Na(+)/H(+) exchange regulatory cofactor NHE-RF1 (MGAL_10B090183) in Mytilus galloprovincialis [A0A8B6EU84]

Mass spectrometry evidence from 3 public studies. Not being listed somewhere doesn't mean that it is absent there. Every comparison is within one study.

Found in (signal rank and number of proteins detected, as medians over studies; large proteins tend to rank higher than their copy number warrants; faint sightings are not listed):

  gill | #73 of 3600 (1 study)
  oocytes | #310 of 2700 (1 study)
  hemocytes | #690 of 1100 (1 study)